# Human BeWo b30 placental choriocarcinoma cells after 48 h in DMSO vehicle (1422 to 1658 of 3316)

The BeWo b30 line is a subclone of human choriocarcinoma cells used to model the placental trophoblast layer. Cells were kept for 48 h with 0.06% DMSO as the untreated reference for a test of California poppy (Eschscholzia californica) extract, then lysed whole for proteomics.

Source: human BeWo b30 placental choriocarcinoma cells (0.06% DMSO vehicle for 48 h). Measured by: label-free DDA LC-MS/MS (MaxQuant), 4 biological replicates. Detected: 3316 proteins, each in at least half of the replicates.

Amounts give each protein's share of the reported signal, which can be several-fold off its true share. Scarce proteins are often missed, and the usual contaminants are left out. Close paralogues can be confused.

SRA1: 54 ppm; EHMT1: 54 ppm; PCM1: 54 ppm; COPZ1: 54 ppm; VPS4A: 53 ppm; ETFB: 53 ppm; ABCF1: 53 ppm; TGOLN2: 53 ppm; SPINT1: 53 ppm; STX4: 53 ppm; SEC13: 53 ppm; PEG3: 52 ppm; NDUFB9: 52 ppm; ITPA: 52 ppm; DDI2: 52 ppm; RPN1: 52 ppm; JUND: 52 ppm; THYN1: 52 ppm; LIG3: 52 ppm; DLGAP5: 52 ppm.
CHMP5: 52 ppm; H1-10: 52 ppm; HMBS: 52 ppm; MYL6B: 51 ppm; KPNA3: 51 ppm; EMC7: 51 ppm; DNAH10: 51 ppm, seen in 3 of 4; LSM2: 51 ppm, seen in 3 of 4; RTF2: 51 ppm; EEF1E1: 51 ppm; POGLUT3: 51 ppm; MRPL40: 51 ppm; STAM2: 50 ppm; ANKHD1: 50 ppm; NUP43: 50 ppm; ECH1: 50 ppm; LSM14A: 50 ppm; MIA2: 50 ppm; LSM14B: 50 ppm; PEPD: 50 ppm.
MRPS6: 50 ppm; LEMD2: 50 ppm; CBFB: 50 ppm; LUC7L: 50 ppm; PRCC: 50 ppm; RAB1A: 49 ppm; STRN: 49 ppm; ASPSCR1: 49 ppm; HGH1: 49 ppm; WASL: 49 ppm; LLPH: 49 ppm; HUWE1: 49 ppm; TRIAP1: 49 ppm; XRCC1: 49 ppm; BCL2L13: 49 ppm; PLXNA2: 48 ppm; NUDCD2: 48 ppm; CHMP1A: 48 ppm; CDKN2AIPNL: 48 ppm; NUP107: 48 ppm.
ARID1A: 48 ppm; DAB2: 48 ppm; SUCLG1: 48 ppm; NLN: 48 ppm; SLC25A6: 48 ppm; CAB39L: 48 ppm; SLC4A1AP: 48 ppm; RPL10A: 48 ppm; HSPBP1: 47 ppm; GSKIP: 47 ppm; RDX: 47 ppm; LYRM7: 47 ppm; NDUFAF4: 47 ppm; ARFGAP1: 47 ppm; PEX14: 47 ppm; NDUFB10: 47 ppm; AHCY: 47 ppm; VPS36: 47 ppm; SP6: 47 ppm; WDR1: 47 ppm.
FKBP9: 47 ppm; COPS4: 47 ppm; RAB31: 46 ppm; UBQLN2: 46 ppm; LRRFIP2: 46 ppm; DNPH1: 46 ppm; SLC1A5: 46 ppm; COIL: 46 ppm; ESD: 46 ppm; ALPL: 46 ppm; NUDT1: 46 ppm; FHL2: 46 ppm; MRPS35: 46 ppm; PHAX: 46 ppm; MRPS28: 46 ppm; EIF2AK2: 45 ppm; FAHD2A: 45 ppm; IKBKG: 45 ppm; TBCE: 45 ppm; CSDE1: 45 ppm.
BICD2: 45 ppm; RARS1: 45 ppm; PPL: 45 ppm; DDOST: 45 ppm; ZMAT2: 45 ppm; NTMT1: 45 ppm; GATAD2B: 45 ppm; LSM1: 45 ppm; APEH: 44 ppm; HOMER1: 44 ppm; IGSF3: 44 ppm; GCFC2: 44 ppm, seen in 3 of 4; TNPO1: 44 ppm; CDK11A: 44 ppm; LACTB2: 44 ppm; NDC80: 44 ppm; LSM6: 44 ppm; EPB41L3: 44 ppm; SPECC1L: 44 ppm; CSE1L: 44 ppm.
SP3: 44 ppm; NIFK: 44 ppm; SDHA: 44 ppm; ACAA1: 44 ppm; YY1: 44 ppm; SIL1: 44 ppm; CCT7: 44 ppm; GSTO1: 44 ppm; STRN4: 43 ppm; CTSV: 43 ppm; RPRD2: 43 ppm; UBR7: 43 ppm; GCLM: 43 ppm; NAA50: 43 ppm; MMUT: 43 ppm; ZNF185: 43 ppm; DLGAP4: 43 ppm; TBC1D5: 43 ppm; RTF1: 43 ppm; GMPS: 43 ppm.
WIZ: 42 ppm; DLG1: 42 ppm; NFYB: 42 ppm; RPL9: 42 ppm; DNAJB6: 42 ppm; AKR1A1: 42 ppm; NPM3: 42 ppm; PMF1: 42 ppm; SNRNP200: 42 ppm; C2orf49: 42 ppm; GINS2: 42 ppm; RPL7: 42 ppm; P3H1: 42 ppm; ASDURF: 42 ppm; TMED5: 42 ppm; TAF10: 42 ppm; OCLN: 42 ppm; PHRF1: 41 ppm; WDR77: 41 ppm; CKAP5: 41 ppm.
RPL13: 41 ppm; BIRC5: 41 ppm; TMEM109: 41 ppm; NOP14: 41 ppm; TXNDC9: 41 ppm; CCDC43: 41 ppm; PAPOLA: 41 ppm; KIF2C: 40 ppm; GNB1: 40 ppm; LTV1: 40 ppm; NRAS: 40 ppm; CAND1: 40 ppm; LETM1: 40 ppm; SH3KBP1: 40 ppm; OGFR: 40 ppm; DNASE2: 40 ppm; SH3PXD2B: 40 ppm; HAX1: 40 ppm; TIAL1: 40 ppm; BOLA1: 40 ppm.
PPIF: 40 ppm; RSRC2: 40 ppm; HSPB6: 40 ppm; ALDH1B1: 40 ppm; DCTN1: 40 ppm; SLC16A1: 40 ppm; FAM32A: 40 ppm; YTHDF3: 39 ppm; RRP1: 39 ppm; ARL6IP4: 39 ppm; POU2F1: 39 ppm; PML: 39 ppm; DYNLL1: 39 ppm; DNAJA3: 39 ppm; BRD7: 39 ppm; RPL6: 39 ppm; PAM16: 39 ppm; RFC2: 39 ppm; MRPL30: 39 ppm; SPC25: 39 ppm.
SCARB2: 39 ppm; CNBP: 39 ppm; BCAP31: 39 ppm; GNB2: 38 ppm; PGM3: 38 ppm; RNF2: 38 ppm; ECE1: 38 ppm; TRMT10C: 38 ppm; ACBD6: 38 ppm; GAMT: 38 ppm; PDHX: 38 ppm; AK3: 38 ppm; UBE2R2: 38 ppm; TLE3: 38 ppm; HAGH: 38 ppm; USP15: 38 ppm; CCNB1: 37 ppm; ATP5MK: 37 ppm; LBR: 37 ppm; STRBP: 37 ppm.
MAD1L1: 37 ppm; MRPL47: 37 ppm; MRPS18B: 37 ppm; PLRG1: 37 ppm; PSMB4: 37 ppm; RWDD4: 37 ppm; FRMPD3: 37 ppm; MMAB: 37 ppm; CEBPG: 37 ppm; PPP1R9B: 37 ppm; PDS5B: 37 ppm; LMO7: 37 ppm; AHNAK2: 37 ppm; CNPY4: 37 ppm; ARHGAP17: 37 ppm; TOX4: 37 ppm; PRC1: 36 ppm.